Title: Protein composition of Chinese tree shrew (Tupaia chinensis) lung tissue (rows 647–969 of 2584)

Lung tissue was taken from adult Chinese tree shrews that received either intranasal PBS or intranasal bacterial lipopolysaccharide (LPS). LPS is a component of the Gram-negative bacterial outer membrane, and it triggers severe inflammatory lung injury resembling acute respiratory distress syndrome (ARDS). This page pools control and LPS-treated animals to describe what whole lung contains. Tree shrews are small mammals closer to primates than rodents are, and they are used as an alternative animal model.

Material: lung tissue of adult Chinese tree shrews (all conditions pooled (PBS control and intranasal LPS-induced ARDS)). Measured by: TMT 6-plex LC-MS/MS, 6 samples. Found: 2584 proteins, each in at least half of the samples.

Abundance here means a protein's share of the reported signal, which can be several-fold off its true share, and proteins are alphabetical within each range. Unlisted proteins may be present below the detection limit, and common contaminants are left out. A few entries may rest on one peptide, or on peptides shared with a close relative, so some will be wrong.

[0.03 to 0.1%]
  ATP-dependent (S)-NAD(P)H-hydrate dehydratase (CARKD) [L9JER8]
  Eukaryotic translation initiation factor 3 subunit C (EIF3C) [L9KTZ4]
  Succinate--CoA ligase (SUCLG2) [L9JDN8]
  Talin-2 (TREES_T100000177) [L9L9H6]
  Mitogen-activated protein kinase (TREES_T100000436) [L9KUJ4]
  Sulfotransferase (TREES_T100000525) [L9KYZ4]
  Zyxin (TREES_T100001086) [L9JF06]
  NADH dehydrogenase [ubiquinone] 1 alpha subcomplex subunit 7 (TREES_T100001122) [L9JA66]
  Cytochrome P450 2B6 (TREES_T100001320) [L8Y6Y2]
  Heterogeneous nuclear ribonucleoprotein U-like protein 1 (TREES_T100001323) [L8Y7G9]
  Phosphoacetylglucosamine mutase (TREES_T100001443) [L9L8S1]
  AP-1 complex subunit gamma (TREES_T100001583) [L9KKP0]
  Golgi apparatus protein 1 (TREES_T100001771) [L9KJC7]
  Splicing factor 3B subunit 3 (TREES_T100001778) [L9KJV2]
  IST1 like protein (TREES_T100001788) [L9KKP5]
  Putative 60S ribosomal protein L37a (TREES_T100001906) [L9JF05]
  Glutamate--cysteine ligase catalytic subunit (TREES_T100002241) [L8Y6B7]
  Ribosomal protein L37 (TREES_T100002273) [L8Y8V7]
  Aspartyl-tRNA synthetase, cytoplasmic (TREES_T100002329) [L8Y790]
  Thioredoxin reductase 1, cytoplasmic (TREES_T100002546) [L9LCZ6]
  Septin-7 (TREES_T100002572) [L9L703]
  cAMP-dependent protein kinase type I-alpha regulatory subunit (TREES_T100002795) [L9L236]
  Nuclear pore complex protein Nup93 (TREES_T100002928) [L9KTD5]
  Aldose 1-epimerase (TREES_T100003065) [L9KMK0]
  Sulfurtransferase (TREES_T100003242) [L9JT87]
  Heterogeneous nuclear ribonucleoprotein U (TREES_T100003289) [L9JG42]
  Chitinase-3-like protein 1 (TREES_T100003388) [L9JAY0]
  NADH-cytochrome b5 reductase 1 (TREES_T100003391) [L9JAX6]
  Prostaglandin F2 receptor negative regulator (TREES_T100003483) [L8YGG7]
  Creatine kinase U-type, mitochondrial (TREES_T100003517) [L8YEH3]
  Vitronectin (TREES_T100003583) [L8Y6P1]
  Proteasome-associated protein ECM29 like protein (TREES_T100003803) [L9L7G3]
  Mediator of DNA damage checkpoint protein 1 (TREES_T100003962) [L9KYH7]
  Eukaryotic translation initiation factor 5A (TREES_T100004071) [L9KKY5]
  Ras-related protein Ral-B (TREES_T100004810) [L8Y5N3]
  Glutathione S-transferase A1 (TREES_T100004824) [L8Y6C5]
  Supervillin (TREES_T100004958) [L9LEA8]
  MICOS complex subunit (TREES_T100005131) [L9L0N9]
  Olfactomedin-like protein 3 (TREES_T100005424) [L9KRE1]
  Carbonic anhydrase 4 (TREES_T100005541) [L9KGG1]
  Pyruvate dehydrogenase E1 component subunit alpha (TREES_T100005629) [L9JI19]
  Microfibril-associated glycoprotein 4 (TREES_T100005686) [L8YHP3]
  Pyridoxal kinase (TREES_T100005973) [L8Y235]
  ES1 protein like protein, mitochondrial (TREES_T100005978) [L8Y1T4]
  Propionyl-CoA carboxylase alpha chain, mitochondrial (TREES_T100006220) [L9L973]
  Non-POU domain-containing octamer-binding protein (TREES_T100006365) [L9KZ96]
  3-hydroxyisobutyryl-CoA hydrolase, mitochondrial (TREES_T100006547) [L9KUW8]
  Cytochrome c, somatic (TREES_T100006554) [L9KZP9]
  DNA topoisomerase 2 (TREES_T100006774) [L9KIJ1]
  Delta(3,5)-Delta(2,4)-dienoyl-CoA isomerase, mitochondrial (TREES_T100006847) [L8YC16]
  Peroxisomal multifunctional enzyme type 2 (TREES_T100006886) [L8YBM8]
  Proteasome subunit beta (TREES_T100007164) [L9L3B2]
  L-xylulose reductase (TREES_T100007383) [L9KZR1]
  Envoplakin (TREES_T100007448) [L9L011]
  Fatty aldehyde dehydrogenase (TREES_T100007770) [L9KJD3]
  Kinesin-like protein (TREES_T100007885) [L9JCX1]
  Myosin light chain 4 (TREES_T100007936) [L9JBX3]
  Cytochrome c1, heme protein, mitochondrial (TREES_T100007999) [L8YBH2]
  Host cell factor 1 (TREES_T100008221) [L8Y500]
  Tetraspanin (TREES_T100008252) [L8Y5X6]
  Ubiquitin carboxyl-terminal hydrolase (TREES_T100008263) [L8Y5V7]
  Translationally-controlled tumor protein (TREES_T100008424) [L9LAX1]
  40S ribosomal protein S6 (TREES_T100008591) [L9L7D2]
  DNA topoisomerase I (TREES_T100008679) [L9L3X7]
  Forkhead-associated domain-containing protein 1 (TREES_T100008744) [L9L5C7]
  60S ribosomal protein L11 (TREES_T100008804) [L9L0F2]
  Dolichyl-diphosphooligosaccharide--protein glycosyltransferase 48 kDa subunit (TREES_T100008823) [L9L563]
  E3 ubiquitin-protein ligase UBR4 (TREES_T100008840) [L9L0K3]
  Serine/threonine-protein phosphatase (TREES_T100008958) [L9KSS9]
  RNA helicase (TREES_T100008980) [L9KRU5]
  Carnitine O-palmitoyltransferase 2, mitochondrial (TREES_T100009032) [L9KRX6]
  Rap1 GTPase-GDP dissociation stimulator 1 (TREES_T100009109) [L9KLK2]
  Apolipoprotein L3 (TREES_T100009459) [L8Y9R3]
  Ral guanine nucleotide dissociation stimulator-like 2 (TREES_T100009722) [L9L482]
  Ras-related protein Rap-2b (TREES_T100009845) [L9KQE9]
  60S ribosomal protein L36 (TREES_T100009997) [L9KJI4]
  Abhydrolase domain-containing protein 14B (TREES_T100010315) [L8Y5Y7]
  Epididymal secretory protein E1 (TREES_T100010344) [L8Y4L5]
  Hippocalcin-like protein 1 (TREES_T100010425) [L9LAT2]
  40S ribosomal protein S20 (TREES_T100010518) [L9LBB7]
  Stomatin-like protein 2 (TREES_T100010563) [L9L5E3]
  40S ribosomal protein S14 (TREES_T100010694) [L9KNF9]
  Myosin-10 (TREES_T100010902) [L9JRU9]
  Apolipoprotein E (TREES_T100011509) [L9L7K7]
  Coatomer subunit beta (TREES_T100011590) [L9L6Q0]
  Transmembrane 9 superfamily member (TREES_T100012275) [L9JFE3]
  Mitotic checkpoint protein BUB3 (TREES_T100012930) [L9L7L9]
  Dipeptidyl peptidase 1 (TREES_T100012993) [L9L1J7]
  Histone H2A.x (TREES_T100013275) [L9KKF8]
  SUN domain-containing protein 2 (TREES_T100013354) [L9K7J8]
  Integrin-linked protein kinase (TREES_T100013584) [L8YC71]
  60S ribosomal protein L27a (TREES_T100013654) [L8YG01]
  Myosin regulatory light chain 12B (TREES_T100013878) [L9L2U8]
  Adenosylhomocysteinase (TREES_T100014018) [L9KQX2]
  Proteasome endopeptidase complex (TREES_T100014248) [L9JIG6]
  Protein diaphanous like protein 1 (TREES_T100014437) [L8YHU4]
  ATP-binding cassette sub-family E member 1 (TREES_T100014494) [L8Y1S2]
  ADP-ribosylation factor 5 (TREES_T100014599) [L9L211]
  Protein KIBRA (TREES_T100014768) [L9KUU5]
  Titin (TREES_T100015006) [L9KLA3]
  Nucleobindin-1 (TREES_T100015200) [L9JA50]
  60S ribosomal protein L18 (TREES_T100015247) [L9J9H2]
  Serpin B6 (TREES_T100015290) [L8YCM5]
  Prohibitin (TREES_T100015360) [L8Y9U3]
  Acyl-CoA synthetase family member 2, mitochondrial (TREES_T100015385) [L8Y9J1]
  40S ribosomal protein S5 (TREES_T100015405) [L8Y5C2]
  Cytochrome c oxidase subunit 7C, mitochondrial (TREES_T100015444) [L8Y3P2]
  CD109 antigen (TREES_T100015464) [L8Y763]
  4-trimethylaminobutyraldehyde dehydrogenase (TREES_T100015690) [L9L8N8]
  Cathepsin B (TREES_T100016332) [L8YCS8]
  Proteasome subunit beta (TREES_T100016445) [L8Y8L6]
  Pro-cathepsin H (TREES_T100016654) [L9L6G4]
  Proteasome subunit beta (TREES_T100016660) [L9L6R2]
  14-3-3 protein eta (TREES_T100017070) [L9KUH9]
  MICOS complex subunit MIC13 (TREES_T100017127) [L9KIU8]
  Serine palmitoyltransferase 1 (TREES_T100017325) [L8YFZ6]
  A-kinase anchor protein 12 (TREES_T100017500) [L9LCI4]
  ATP synthase subunit (TREES_T100017704) [L9KTP5]
  Valyl-tRNA synthetase (TREES_T100017792) [L9KG30]
  N(G),N(G)-dimethylarginine dimethylaminohydrolase 2 (TREES_T100017796) [L9KH87]
  Patr class I histocompatibility antigen, A-126 alpha chain (TREES_T100017809) [L9KL18]
  Complement C2 (TREES_T100017831) [L9KG40]
  Interferon-induced GTP-binding protein Mx1 (TREES_T100017892) [L9JVI3]
  Dynactin subunit 2 (TREES_T100018362) [L8XYU9]
  Paxillin (TREES_T100018668) [L9KRN3]
  Calcium-transporting ATPase (TREES_T100018967) [L8YA00]
  Pigment epithelium-derived factor (TREES_T100019011) [L8Y7T9]
  3'(2'),5'-bisphosphate nucleotidase 1 (TREES_T100019116) [L9LFF1]
  Lysosome membrane protein 2 (TREES_T100019210) [L9L6J3]
  Septin-11 (TREES_T100019271) [L9L699]
  Peroxiredoxin (TREES_T100019389) [L9KQ66]
  NADH dehydrogenase [ubiquinone] 1 alpha subcomplex subunit 2 (TREES_T100019623) [L9JU44]
  Monocyte differentiation antigen CD14 (TREES_T100019624) [L9JUM8]
  RNA-binding protein NOB1 (TREES_T100019697) [L9JIP2]
  Cadherin-1 (TREES_T100019727) [L9JII3]
  Transmembrane protein 43 (TREES_T100019822) [L9J8Y8]
  60S ribosomal protein L32 (TREES_T100019831) [L9J8X1]
  Cytochrome b5 (TREES_T100019985) [L8Y3R3]
  Integrin alpha-5 (TREES_T100019997) [L8Y2N0]
  Flavin reductase (TREES_T100020195) [L9LCD4]
  Periaxin (TREES_T100020198) [L9LBN8]
  Zinc finger and BTB domain-containing protein 11 (TREES_T100020313) [L9L5K8]
  Kinectin (TREES_T100020339) [L9L283]
  GTP-binding nuclear protein Ran (TREES_T100020470) [L9KWZ1]
  Actin-related protein 2/3 complex subunit (TREES_T100020557) [L9KPM1]
  Tyrosine--tRNA ligase (TREES_T100020953) [L9JHQ8]
  Collagen alpha-1(IV) chain (TREES_T100021051) [L9JER2]
  Collagen alpha-2(IV) chain (TREES_T100021080) [L9JA53]
  Glutathione reductase, mitochondrial (TREES_T100021173) [L8YAA5]
  Sorting nexin-5 (TREES_T100021398) [L9L5E5]
  Heterogeneous nuclear ribonucleoprotein D-like protein (TREES_T100021508) [L9KII2]
  Transmembrane emp24 domain-containing protein 7 (TREES_T100021825) [L9JDK4]
  Alpha-L-fucosidase (TREES_T100021873) [L9JAR8]
  SH3 domain-binding glutamic acid-rich-like protein 3 (TREES_T100021898) [L9JAU4]
  Protein S100-A14 (TREES_T100021945) [L9JEC1]
  Protein S100 (TREES_T100021949) [L9JEC6]

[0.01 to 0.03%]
  Succinate--CoA ligase (SUCLG1) [L9KSF1]
  Flavin reductase (TREES_T100000047) [L9LBH7]
  Serine beta-lactamase-like protein LACTB, mitochondrial (TREES_T100000179) [L9LC37]
  Barrier-to-autointegration factor (TREES_T100000282) [L9L824]
  Armadillo repeat-containing protein 5 (TREES_T100000469) [L9KUB8]
  RUS family member 1 (TREES_T100000484) [L9KU20]
  T-complex protein 1 subunit theta (TREES_T100000811) [L9KB14]
  Thrombospondin-1 (TREES_T100000956) [L9JGL6]
  Kinesin light chain 1 (TREES_T100001151) [L9J9D4]
  Phenylalanyl-tRNA synthetase alpha chain (TREES_T100001179) [L8YGM9]
  LanC-like protein 1 (TREES_T100001362) [L9LFR1]
  Long-chain specific acyl-CoA dehydrogenase, mitochondrial (TREES_T100001364) [L9LDD1]
  Synaptic vesicle membrane protein VAT-1 homolog-like protein (TREES_T100001614) [L9KJA1]
  Tensin-1 (TREES_T100001923) [L9JJ54]
  Dihydrolipoamide acetyltransferase component of pyruvate dehydrogenase complex (TREES_T100002085) [L8YF65]
  Succinyl-CoA:3-ketoacid-coenzyme A transferase 1, mitochondrial (TREES_T100002270) [L8Y8V3]
  Protein bassoon (TREES_T100002397) [L8Y004]
  Glutathione peroxidase (TREES_T100002411) [L8Y5K0]
  Glutaminyl-tRNA synthetase (TREES_T100002417) [L8Y010]
  Protein Niban (TREES_T100002682) [L9L3H9]
  Actin-related protein 2/3 complex subunit 5 (TREES_T100002688) [L9L4S1]
  Neutrophil cytosol factor 2 (TREES_T100002689) [L9L3I9]
  26S proteasome non-ATPase regulatory subunit 12 (TREES_T100002783) [L9KXF8]
  72 kDa type IV collagenase (TREES_T100002912) [L9KTZ1]
  Putative pre-mRNA-splicing factor ATP-dependent RNA helicase DHX15 (TREES_T100003185) [L9KG13]
  Transmembrane protein 33 (TREES_T100003211) [L9KAQ6]
  Corticosteroid 11-beta-dehydrogenase isozyme 1 (TREES_T100003453) [L9JB14]
  Cullin-1 (TREES_T100003724) [L9LCR6]
  Paraspeckle component 1 (TREES_T100003981) [L9KXM2]
  Aminoacyl tRNA synthase complex-interacting multifunctional protein 1 (TREES_T100004038) [L9KMW3]
  Beta-enolase (TREES_T100004139) [L9KLL7]
  Kynurenine--oxoglutarate transaminase 1 (TREES_T100004299) [L9KH59]
  N-acylneuraminate cytidylyltransferase (TREES_T100004364) [L9KDK0]
  Leucine-rich PPR motif-containing protein, mitochondrial (TREES_T100004566) [L9JAB0]
  26S proteasome non-ATPase regulatory subunit 13 (TREES_T100004693) [L8YE27]
  Tetraspanin (TREES_T100004704) [L8YC00]
  small monomeric GTPase (TREES_T100004719) [L8Y8Q7]
  High mobility group protein B2 (TREES_T100004891) [L9LDQ4]
  Nesprin-2 (TREES_T100005005) [L9L6U6]
  Putative RNA-binding protein Luc7-like 2 (TREES_T100005160) [L9L239]
  Beta-actin-like protein 2 (TREES_T100005310) [L9KS98]
  40S ribosomal protein S21 (TREES_T100005431) [L9KPC1]
  Phenylalanyl-tRNA synthetase beta chain (TREES_T100006017) [L8Y4R4]
  Complement component C8 alpha chain (TREES_T100006378) [L9L3M4]
  G_PROTEIN_RECEP_F2_3 domain-containing protein (TREES_T100006556) [L9KUL8]
  Mannosyl-oligosaccharide glucosidase (TREES_T100006715) [L9KNI4]
  Tryptophanyl-tRNA synthetase, cytoplasmic (TREES_T100006809) [L9JE18]
  Dihydrolipoamide acetyltransferase component of pyruvate dehydrogenase complex (TREES_T100007006) [L8Y6C6]
  Dolichyl-diphosphooligosaccharide--protein glycosyltransferase subunit DAD1 (TREES_T100007171) [L9L682]
  60S ribosomal protein L38 (TREES_T100007278) [L9KZX9]
  Na(+)/H(+) exchange regulatory cofactor NHE-RF (TREES_T100007287) [L9KZW4]
  Carbonyl reductase (TREES_T100007510) [L9L399]
  Phosphoglycerate kinase (TREES_T100007634) [L9KT41]
  COP9 signalosome complex subunit 4 (TREES_T100007726) [L9KRT1]
  Aldehyde dehydrogenase (TREES_T100007801) [L9KIM8]
  Adipocyte plasma membrane-associated protein (TREES_T100008149) [L8Y9Q4]
  Translocon-associated protein subunit delta (TREES_T100008218) [L8Y5I4]
  Prohibitin-2 (TREES_T100008278) [L8Y092]
  Brefeldin A-inhibited guanine nucleotide-exchange protein 2 (TREES_T100008536) [L9L9Z1]
  Dolichyl-diphosphooligosaccharide--protein glycosyltransferase subunit 2 (TREES_T100008658) [L9L7E9]
  Alkaline phosphatase (TREES_T100008788) [L9L0H7]
  Diablo like protein, mitochondrial (TREES_T100009006) [L9KS67]
  CXXC motif containing zinc binding protein (TREES_T100009044) [L9KW89]
  Alcohol dehydrogenase 4 (TREES_T100009124) [L9KKU4]
  Apolipoprotein F (TREES_T100009261) [L9KFU9]
  V-type proton ATPase subunit d 1 (TREES_T100009306) [L9K282]
  FH1/FH2 domain-containing protein 1 (TREES_T100009310) [L9K274]
  Inositol monophosphatase 1 (TREES_T100009519) [L8Y2T5]
  Inositol 1,4,5-trisphosphate receptor type 2 (TREES_T100009630) [L9LCY9]
  60 kDa SS-A/Ro ribonucleoprotein (TREES_T100009733) [L9L007]
  Complement factor H (TREES_T100009737) [L9KYQ9]
  Kinesin-like protein (TREES_T100010256) [L8Y767]
  Aminoacylase-1A (TREES_T100010284) [L8Y1X5]
  Sphingosine-1-phosphate lyase 1 (TREES_T100010534) [L9L751]
  Tropomyosin beta chain (TREES_T100010553) [L9L544]
  DnaJ like protein subfamily A member 1 (TREES_T100010613) [L9L6I3]
  Casein kinase I isoform alpha (TREES_T100010704) [L9KPA8]
  Myosin-13 (TREES_T100010885) [L9JRF6]
  MAGUK p55 subfamily member 5 (TREES_T100011032) [L9JCR0]
  Mothers against decapentaplegic like protein 5 (TREES_T100011063) [L9JA14]
  Isoleucyl-tRNA synthetase, cytoplasmic (TREES_T100011080) [L8YHV2]
  Plastin-1 (TREES_T100011100) [L8YB70]
  NADH dehydrogenase [ubiquinone] iron-sulfur protein 2, mitochondrial (TREES_T100011151) [L8YFS2]
  14 kDa phosphohistidine phosphatase (TREES_T100011174) [L8Y9N8]
  Dipeptidyl peptidase 2 (TREES_T100011203) [L8YFE0]
  Serine/threonine-protein phosphatase (TREES_T100011532) [L9LBM0]
  Spondin-1 (TREES_T100011548) [L9LAK7]
  Phosphatidylinositol-4-phosphate 3-kinase C2 domain-containing subunit alpha (TREES_T100011580) [L9L771]
  ATP-binding cassette sub-family A member 3 (TREES_T100011732) [L9KZ95]
  NADH dehydrogenase [ubiquinone] 1 beta subcomplex subunit 10 (TREES_T100011814) [L9KYL0]
  Na(+)/H(+) exchange regulatory cofactor NHE-RF (TREES_T100011818) [L9KXY2]
  Serine/threonine-protein kinase 4 (TREES_T100011880) [L9KW94]
  ATP synthase subunit gamma, mitochondrial (TREES_T100011943) [L9KQG5]
  40S ribosomal protein S26 (TREES_T100011975) [L9KRB6]
  Serum paraoxonase/arylesterase 2 (TREES_T100012328) [L9JEV2]
  Plasma protease C1 inhibitor (TREES_T100012502) [L9J994]
  Catenin delta-1 (TREES_T100012506) [L9J8P1]
  Heme-binding protein 1 (TREES_T100012563) [L8Y7M3]
  Splicing factor 3B subunit 2 (TREES_T100012676) [L8Y3D8]
  NADH dehydrogenase [ubiquinone] flavoprotein 1, mitochondrial (TREES_T100012700) [L8Y3J8]
  T-complex protein 1 subunit eta (TREES_T100012889) [L9L9N0]
  cAMP-dependent protein kinase catalytic subunit beta (TREES_T100013140) [L9KRH7]
  N(G),N(G)-dimethylarginine dimethylaminohydrolase 1 (TREES_T100013154) [L9KRF7]
  Acetyltransferase component of pyruvate dehydrogenase complex (TREES_T100013248) [L9KP42]
  Coatomer subunit delta (TREES_T100013283) [L9KL49]
  2,4-dienoyl-CoA reductase, mitochondrial (TREES_T100013376) [L9JFH3]
  Cytochrome c oxidase subunit 6C (TREES_T100013437) [L9JA68]
  Importin-7 (TREES_T100013656) [L8YAB8]
  E3 ubiquitin-protein ligase HUWE1 (TREES_T100013671) [L8Y7L8]
  Apoptosis-inducing factor 1, mitochondrial (TREES_T100013689) [L8YBZ5]
  Zinc finger protein 161 like protein (TREES_T100013861) [L9KZ00]
  Alpha-aminoadipic semialdehyde synthase, mitochondrial (TREES_T100013969) [L9KRJ7]
  Very-long-chain (3R)-3-hydroxyacyl-CoA dehydratase (TREES_T100014166) [L9KHK2]
  Acidic leucine-rich nuclear phosphoprotein 32 family member A (TREES_T100014189) [L9KMJ2]
  Regulator of nonsense transcripts 1 (TREES_T100014684) [L9KWR6]
  Protein arginine N-methyltransferase 1 (TREES_T100015217) [L9J975]
  Ras-related protein R-Ras (TREES_T100015232) [L9JA33]
  Collagen alpha-1(XII) chain (TREES_T100015450) [L8Y3G6]
  Interferon-induced guanylate-binding protein 1 (TREES_T100015487) [L8Y5G9]
  Glutamine synthetase (TREES_T100015764) [L9L710]
  Dermatopontin (TREES_T100015890) [L9KWR3]
  Pyrroline-5-carboxylate reductase 3 (TREES_T100016050) [L9KLP2]
  Nestin (TREES_T100016115) [L9KAY9]
  Prostaglandin-E(2) 9-reductase (TREES_T100016313) [L9JCM9]
  Phospholipid scramblase (TREES_T100016569) [L8XZX7]
  Reticulocalbin-2 (TREES_T100016667) [L9L6E8]
  Enoyl-CoA hydratase domain-containing protein 1 (TREES_T100016774) [L9L6S2]
  Protein FAM49B (TREES_T100017256) [L9JLE8]
  Nesprin-1 (TREES_T100017523) [L9LFV6]
  15-hydroxyprostaglandin dehydrogenase (TREES_T100017668) [L9KY58]
  Coatomer subunit beta (TREES_T100018029) [L9JD94]
  Pentaxin (TREES_T100018289) [L8Y2X4]
  40S ribosomal protein S17 (TREES_T100018697) [L9KJC5]
  Lactadherin (TREES_T100018722) [L9KJ67]
  Cation-dependent mannose-6-phosphate receptor (TREES_T100018847) [L8Y7K1]
  Cytochrome b-c1 complex subunit 8 (TREES_T100018905) [L8Y585]
  Ankyrin repeat and FYVE domain-containing protein 1 (TREES_T100018963) [L8Y886]
  Active breakpoint cluster region-related protein (TREES_T100019002) [L8Y7S4]
  Glyoxalase domain-containing protein 4 (TREES_T100019004) [L8Y3W4]
  Alpha-2-antiplasmin (TREES_T100019010) [L8Y3X8]
  Tensin-like C1 domain-containing phosphatase (TREES_T100019139) [L9LCI2]
  Protein Hook like protein 3 (TREES_T100019184) [L9L8U7]
  Versican core protein (TREES_T100019298) [L9L4B2]
  Reticulon (TREES_T100019374) [L9KQ49]
  Microtubule-associated protein RP/EB family member 1 (TREES_T100019515) [L9KGN7]
  Interferon-induced 35 kDa protein (TREES_T100019611) [L9JW60]
  26S proteasome non-ATPase regulatory subunit 7 (TREES_T100019696) [L9JJ34]
  Solute carrier family 12 member 4 (TREES_T100019711) [L9JIG4]
  26S protease regulatory subunit 4 (TREES_T100019744) [L9JHY4]
  Calcyphosin (TREES_T100020085) [L8Y142]
  Syntaxin-binding protein 2 (TREES_T100020100) [L8Y195]
  Calponin (TREES_T100020167) [L8XZ30]
  Aminoacyl tRNA synthase complex-interacting multifunctional protein 2 (TREES_T100020606) [L9KQC1]
  NADH dehydrogenase [ubiquinone] 1 alpha subcomplex subunit 10, mitochondrial (TREES_T100020685) [L9KM32]
  Mitochondrial fission 1 protein (TREES_T100020799) [L9K1T0]
  Uteroglobin (TREES_T100020871) [L9JNW8]
  Histone-binding protein RBBP4 (TREES_T100020924) [L9JDD5]
  Ras-related C3 botulinum toxin substrate 1 (TREES_T100021358) [L9L8A7]
  Afadin (TREES_T100021433) [L9L2U3]
  Collectin-11 (TREES_T100021476) [L9KIK0]
  Platelet glycoprotein 4 (TREES_T100021521) [L9KKY0]
  Acyl-coenzyme A oxidase (TREES_T100021668) [L9JM53]
  Transferrin receptor protein 1 (TREES_T100021785) [L9JKR8]
  Chloride intracellular channel protein 4 (TREES_T100021882) [L9JAL6]
  Protein S100-A13 (TREES_T100021944) [L9J9W6]
  Fructose-1,6-bisphosphatase 1 (TREES_T100022038) [L8Y5H7]
  DnaJ like protein subfamily B member 11 (TREES_T100022049) [L8Y4Z2]